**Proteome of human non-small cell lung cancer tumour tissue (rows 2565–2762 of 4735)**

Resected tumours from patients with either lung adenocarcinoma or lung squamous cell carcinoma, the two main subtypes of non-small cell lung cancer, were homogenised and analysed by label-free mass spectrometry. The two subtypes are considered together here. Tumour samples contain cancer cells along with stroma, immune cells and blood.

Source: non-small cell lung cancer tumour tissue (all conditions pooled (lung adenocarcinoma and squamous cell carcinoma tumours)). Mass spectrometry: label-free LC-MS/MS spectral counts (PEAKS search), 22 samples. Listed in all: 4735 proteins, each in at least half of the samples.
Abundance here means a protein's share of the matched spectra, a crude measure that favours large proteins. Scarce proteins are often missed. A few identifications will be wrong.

CTBS (Di-N-acetylchitobiase): 84 ppm; BST1 (ADP-ribosyl cyclase/cyclic ADP-ribose hydrolase 2): 84 ppm, found in 18 of 22; IRGQ (Immunity-related GTPase family Q protein): 84 ppm, found in 18 of 22; S100A12 (Protein S100-A12): 83 ppm, found in 19 of 22; GSTM2 (Glutathione S-transferase Mu 2): 83 ppm; SNAPIN (SNARE-associated protein Snapin): 83 ppm; SON (Protein SON): 83 ppm, found in 21 of 22; UBE4A (Ubiquitin conjugation factor E4 A): 83 ppm, found in 20 of 22.
GNAI1 (Guanine nucleotide-binding protein G(i) subunit alpha-1): 83 ppm; ADRM1 (Proteasomal ubiquitin receptor ADRM1): 83 ppm, found in 20 of 22; DNAJC11 (DnaJ homolog subfamily C member 11): 83 ppm; BAG5 (BAG family molecular chaperone regulator 5): 83 ppm, found in 19 of 22; SEC11C (Signal peptidase complex catalytic subunit SEC11C): 83 ppm, found in 20 of 22; DCUN1D1 (DCN1-like protein 1): 83 ppm; MMP14 (Matrix metalloproteinase-14): 83 ppm, found in 19 of 22; PDCD10 (Programmed cell death protein 10): 82 ppm, found in 21 of 22.
LZTFL1 (Leucine zipper transcription factor-like protein 1): 82 ppm; BRCC3 (Lys-63-specific deubiquitinase BRCC36): 82 ppm; KRT16 (Keratin, type I cytoskeletal 16): 82 ppm, found in 15 of 22; PRKCB/PRKCA (Protein kinase C beta type): 82 ppm, found in 21 of 22; FMR1 (Fragile X messenger ribonucleoprotein 1): 82 ppm; RPL13 (Large ribosomal subunit protein eL13): 82 ppm; MTARC2 (Mitochondrial amidoxime reducing component 2): 82 ppm; AKR1C2 (Aldo-keto reductase family 1 member C2): 82 ppm, found in 16 of 22.
RNF40 (E3 ubiquitin-protein ligase BRE1B): 82 ppm, found in 18 of 22; HCK (Tyrosine-protein kinase HCK): 82 ppm, found in 21 of 22; PRKAR2B (cAMP-dependent protein kinase type II-beta regulatory subunit): 82 ppm, found in 20 of 22; HAT1 (Histone acetyltransferase type B catalytic subunit): 82 ppm, found in 19 of 22; ACOX3 (Peroxisomal acyl-coenzyme A oxidase 3): 82 ppm; UBE2D3/UBE2D2 (Ubiquitin-conjugating enzyme E2 D3): 82 ppm, found in 20 of 22; LY75 (Lymphocyte antigen 75): 82 ppm, found in 21 of 22; VCPIP1 (Deubiquitinating protein VCPIP1): 82 ppm, found in 20 of 22.
FADD (FAS-associated death domain protein): 82 ppm, found in 20 of 22; SLC35A4 (SLC35A4 upstream open reading frame protein): 82 ppm; PFDN5 (Prefoldin subunit 5): 82 ppm, found in 20 of 22; ITSN2 (Intersectin-2): 82 ppm, found in 20 of 22; PBXIP1 (Pre-B-cell leukemia transcription factor-interacting protein 1): 81 ppm, found in 19 of 22; ERH (Enhancer of rudimentary homolog): 81 ppm; MGAT1 (Alpha-1,3-mannosyl-glycoprotein 2-beta-N-acetylglucosaminyltransferase): 81 ppm, found in 21 of 22; NDUFB6 (NADH dehydrogenase [ubiquinone] 1 beta subcomplex subunit 6): 81 ppm.
RPL27 (Large ribosomal subunit protein eL27): 81 ppm, found in 19 of 22; DOCK9 (Dedicator of cytokinesis protein 9): 81 ppm, found in 18 of 22; SRPK1 (SRSF protein kinase 1): 81 ppm, found in 19 of 22; KIF2A (Kinesin-like protein KIF2A): 81 ppm, found in 20 of 22; RRP12 (RRP12-like protein): 81 ppm, found in 18 of 22; METTL13 (eEF1A lysine and N-terminal methyltransferase): 81 ppm, found in 20 of 22; SPART (Spartin): 81 ppm; PTER (N-acetyltaurine hydrolase): 81 ppm, found in 20 of 22.
SSRP1 (FACT complex subunit SSRP1): 81 ppm, found in 17 of 22; CFL2 (Cofilin-2): 81 ppm; ASAP1 (Arf-GAP with SH3 domain, ANK repeat and PH domain-containing protein 1): 81 ppm; COL4A1 (Collagen alpha-1(IV) chain): 81 ppm, found in 21 of 22; MBNL1 (Muscleblind-like protein 1): 81 ppm, found in 20 of 22; PARP10 (Protein mono-ADP-ribosyltransferase PARP10): 81 ppm; SUOX (Sulfite oxidase, mitochondrial): 81 ppm, found in 21 of 22; CSNK2A2 (Casein kinase II subunit alpha'): 81 ppm, found in 19 of 22.
GIMAP5 (GTPase IMAP family member 5): 81 ppm, found in 19 of 22; APOA2 (Apolipoprotein A-II): 80 ppm, found in 21 of 22; AAAS (Aladin): 80 ppm, found in 18 of 22; VPS25 (Vacuolar protein-sorting-associated protein 25): 80 ppm, found in 21 of 22; DIP2B (Disco-interacting protein 2 homolog B): 80 ppm, found in 20 of 22; KDM1A (Lysine-specific histone demethylase 1A): 80 ppm, found in 20 of 22; RAB9A (Ras-related protein Rab-9A): 80 ppm, found in 21 of 22; AMPD2 (AMP deaminase 2): 80 ppm.
ARMC8 (Armadillo repeat-containing protein 8): 80 ppm, found in 20 of 22; BUD31 (Protein BUD31 homolog): 80 ppm, found in 21 of 22; RPAP3 (RNA polymerase II-associated protein 3): 80 ppm, found in 19 of 22; VPS18 (Vacuolar protein sorting-associated protein 18 homolog): 80 ppm, found in 21 of 22; GCC2 (GRIP and coiled-coil domain-containing protein 2): 80 ppm, found in 20 of 22; DIDO1 (Death-inducer obliterator 1): 80 ppm, found in 21 of 22; CLPB (Mitochondrial disaggregase): 79 ppm; IVL (Involucrin): 79 ppm, found in 11 of 22.
KDSR (3-ketodihydrosphingosine reductase): 79 ppm; TRIM47 (E3 ubiquitin-protein ligase TRIM47): 79 ppm, found in 21 of 22; MOB1B/MOB1A (MOB kinase activator 1B): 79 ppm, found in 19 of 22; MAP2K4 (Dual specificity mitogen-activated protein kinase kinase 4): 79 ppm, found in 21 of 22; PSMF1 (Proteasome inhibitor PI31 subunit): 79 ppm; SLC27A4 (Long-chain fatty acid transport protein 4): 79 ppm; TMX4 (Thioredoxin-related transmembrane protein 4): 79 ppm; DNAJC7 (DnaJ homolog subfamily C member 7): 79 ppm, found in 20 of 22.
ZPR1 (Zinc finger protein ZPR1): 79 ppm, found in 21 of 22; FHL3 (Four and a half LIM domains protein 3): 79 ppm, found in 18 of 22; WDR77 (Methylosome protein WDR77): 79 ppm, found in 21 of 22; NDRG2 (Protein NDRG2): 79 ppm, found in 21 of 22; ATP5MK (ATP synthase F(0) complex subunit k, mitochondrial): 78 ppm; LAMTOR3 (Ragulator complex protein LAMTOR3): 78 ppm, found in 21 of 22; PRKD2 (Serine/threonine-protein kinase D2): 78 ppm, found in 21 of 22; TM9SF1 (Transmembrane 9 superfamily member 1): 78 ppm, found in 21 of 22.
PIGS (GPI-anchor transamidase component PIGS): 78 ppm, found in 19 of 22; P3H3 (Prolyl 3-hydroxylase 3): 78 ppm, found in 15 of 22; ITGB3 (Integrin beta-3): 78 ppm, found in 20 of 22; CRAT (Carnitine O-acetyltransferase): 78 ppm, found in 20 of 22; CD5L (CD5 antigen-like): 78 ppm, found in 21 of 22; EIPR1 (EARP and GARP complex-interacting protein 1): 78 ppm; MIEN1 (Migration and invasion enhancer 1): 78 ppm; SLC25A22 (Mitochondrial glutamate carrier 1): 78 ppm.
STRN3 (Striatin-3): 78 ppm; SNX8 (Sorting nexin-8): 78 ppm; ANG (Angiogenin): 78 ppm, found in 20 of 22; STARD10 (START domain-containing protein 10): 78 ppm, found in 21 of 22; ARIH1 (E3 ubiquitin-protein ligase ARIH1): 77 ppm, found in 20 of 22; NTPCR (Cancer-related nucleoside-triphosphatase): 77 ppm, found in 21 of 22; NFS1 (Cysteine desulfurase): 77 ppm, found in 19 of 22; ASH2L (Set1/Ash2 histone methyltransferase complex subunit ASH2): 77 ppm, found in 20 of 22.
MRPL12 (Large ribosomal subunit protein bL12m): 77 ppm, found in 21 of 22; PCBD1 (Pterin-4-alpha-carbinolamine dehydratase): 77 ppm, found in 18 of 22; DFFA (DNA fragmentation factor subunit alpha): 77 ppm; LSM3 (U6 snRNA-associated Sm-like protein LSm3): 77 ppm, found in 21 of 22; RNF31 (E3 ubiquitin-protein ligase RNF31): 77 ppm, found in 20 of 22; PFN2 (Profilin-2): 77 ppm; CAMK2G (Calcium/calmodulin-dependent protein kinase type II subunit gamma): 77 ppm; SCRN2 (Secernin-2): 77 ppm, found in 20 of 22.
ATP6V1D (V-type proton ATPase subunit D): 77 ppm; OLFML1 (Olfactomedin-like protein 1): 77 ppm, found in 18 of 22; ASNS (Asparagine synthetase [glutamine-hydrolyzing]): 77 ppm, found in 19 of 22; SMARCB1 (SWI/SNF-related matrix-associated actin-dependent regulator of chromatin subfamily B member 1): 76 ppm, found in 20 of 22; CDK5 (Cyclin-dependent kinase 5): 76 ppm, found in 19 of 22; ERGIC2 (Endoplasmic reticulum-Golgi intermediate compartment protein 2): 76 ppm, found in 19 of 22; USP4 (Ubiquitin carboxyl-terminal hydrolase 4): 76 ppm, found in 20 of 22; CAV1 (Caveolin-1): 76 ppm, found in 21 of 22.
MEAK7 (MTOR-associated protein MEAK7): 76 ppm, found in 18 of 22; AGR3 (Anterior gradient protein 3): 76 ppm, found in 21 of 22; WNK1 (Serine/threonine-protein kinase WNK1): 76 ppm, found in 18 of 22; SRSF9 (Serine/arginine-rich splicing factor 9): 76 ppm, found in 21 of 22; OS9 (Protein OS-9): 76 ppm, found in 21 of 22; TMEM30A (Cell cycle control protein 50A): 76 ppm; PNPLA6 (Patatin-like phospholipase domain-containing protein 6): 76 ppm, found in 21 of 22; LRRC40 (Leucine-rich repeat-containing protein 40): 76 ppm.
NELFE (Negative elongation factor E): 76 ppm; FAM91A1 (Protein FAM91A1): 76 ppm, found in 21 of 22; LAMTOR5 (Ragulator complex protein LAMTOR5): 76 ppm, found in 19 of 22; NELFB (Negative elongation factor B): 76 ppm; UAP1L1 (UDP-N-acetylhexosamine pyrophosphorylase-like protein 1): 76 ppm, found in 18 of 22; YKT6 (Synaptobrevin homolog YKT6): 76 ppm, found in 19 of 22; OLFML3 (Olfactomedin-like protein 3): 76 ppm; NDUFB10 (NADH dehydrogenase [ubiquinone] 1 beta subcomplex subunit 10): 76 ppm.
PANK4 (4'-phosphopantetheine phosphatase): 75 ppm; PTGFRN (Prostaglandin F2 receptor negative regulator): 75 ppm, found in 21 of 22; CRELD1 (Protein disulfide isomerase CRELD1): 75 ppm; GPX8 (Probable glutathione peroxidase 8): 75 ppm, found in 20 of 22; MOXD1 (DBH-like monooxygenase protein 1): 75 ppm, found in 20 of 22; RAB27A (Ras-related protein Rab-27A): 75 ppm, found in 20 of 22; ACP2 (Lysosomal acid phosphatase): 75 ppm, found in 20 of 22; TNS2 (Tensin-2): 75 ppm, found in 19 of 22.
GUCY1B1 (Guanylate cyclase soluble subunit beta-1): 75 ppm, found in 20 of 22; POLR2E (DNA-directed RNA polymerases I, II, and III subunit RPABC1): 75 ppm; SNX17 (Sorting nexin-17): 75 ppm; NEDD8 (Ubiquitin-like protein NEDD8): 75 ppm; GNPDA2 (Glucosamine-6-phosphate deaminase 2): 75 ppm, found in 20 of 22; H1-10 (Histone H1.10): 75 ppm; HPR (Haptoglobin-related protein): 75 ppm; EPN2 (Epsin-2): 74 ppm, found in 20 of 22.
ATP5ME (ATP synthase F(0) complex subunit e, mitochondrial): 74 ppm, found in 20 of 22; DEF6 (Differentially expressed in FDCP 6 homolog): 74 ppm; NDUFS6 (NADH dehydrogenase [ubiquinone] iron-sulfur protein 6, mitochondrial): 74 ppm, found in 21 of 22; CPSF7 (Cleavage and polyadenylation specificity factor subunit 7): 74 ppm, found in 21 of 22; DHRS7B (Dehydrogenase/reductase SDR family member 7B): 74 ppm, found in 21 of 22; PREX1 (Phosphatidylinositol 3,4,5-trisphosphate-dependent Rac exchanger 1 protein): 74 ppm, found in 21 of 22; GPC6 (Glypican-6): 74 ppm, found in 20 of 22; COPS7B (COP9 signalosome complex subunit 7b): 74 ppm.
SEPTIN1 (Septin-1): 74 ppm, found in 19 of 22; IGKV3-20 (Immunoglobulin kappa variable 3-20): 74 ppm, found in 15 of 22; HMGCS1 (Hydroxymethylglutaryl-CoA synthase, cytoplasmic): 74 ppm, found in 18 of 22; THEMIS2 (Protein THEMIS2): 74 ppm, found in 21 of 22; LIMCH1 (LIM and calponin homology domains-containing protein 1): 74 ppm, found in 15 of 22; B4GALT1 (Beta-1,4-galactosyltransferase 1): 74 ppm, found in 21 of 22; DAP3 (Small ribosomal subunit protein mS29): 74 ppm, found in 21 of 22; CD55 (Complement decay-accelerating factor): 74 ppm.
SHPK (Sedoheptulokinase): 73 ppm, found in 18 of 22; CHP1 (Calcineurin B homologous protein 1): 73 ppm, found in 21 of 22; PPID (Peptidyl-prolyl cis-trans isomerase D): 73 ppm, found in 19 of 22; ATP6V1F (V-type proton ATPase subunit F): 73 ppm, found in 19 of 22; NCALD (Neurocalcin-delta): 73 ppm; NBN (Nibrin): 73 ppm, found in 19 of 22; PRP4K (Serine/threonine-protein kinase PRP4 homolog): 73 ppm, found in 21 of 22; RHOT1 (Mitochondrial Rho GTPase 1): 73 ppm.
CFHR5 (Complement factor H-related protein 5): 73 ppm, found in 19 of 22; MAP2K2 (Dual specificity mitogen-activated protein kinase kinase 2): 73 ppm, found in 21 of 22; TTC38 (Tetratricopeptide repeat protein 38): 73 ppm, found in 20 of 22; ATM (Serine-protein kinase ATM): 73 ppm, found in 20 of 22; MAPRE2 (Microtubule-associated protein RP/EB family member 2): 73 ppm, found in 20 of 22; SCAMP1 (Secretory carrier-associated membrane protein 1): 73 ppm; NXF1 (Nuclear RNA export factor 1): 73 ppm, found in 20 of 22; PRKG1 (cGMP-dependent protein kinase 1): 73 ppm, found in 21 of 22.
PDPR (Pyruvate dehydrogenase phosphatase regulatory subunit, mitochondrial): 72 ppm, found in 18 of 22; MAPKAPK2 (MAP kinase-activated protein kinase 2): 72 ppm, found in 21 of 22; CHMP4B (Charged multivesicular body protein 4b): 72 ppm; TBC1D2B (TBC1 domain family member 2B): 72 ppm, found in 21 of 22; FHIP2A (FHF complex subunit HOOK interacting protein 2A): 72 ppm, found in 21 of 22; IRF3 (Interferon regulatory factor 3): 72 ppm, found in 20 of 22; NR3C1 (Glucocorticoid receptor): 72 ppm; PUS1 (Pseudouridylate synthase 1 homolog): 72 ppm, found in 20 of 22.
ECHDC3 (Enoyl-CoA hydratase domain-containing protein 3, mitochondrial): 72 ppm, found in 16 of 22; ATL2 (Atlastin-2): 72 ppm; GOPC (Golgi-associated PDZ and coiled-coil motif-containing protein): 72 ppm, found in 21 of 22; ATP5F1D (ATP synthase F(1) complex subunit delta, mitochondrial): 72 ppm; EMC2 (ER membrane protein complex subunit 2): 72 ppm, found in 20 of 22; SERPINB8 (Serpin B8): 72 ppm.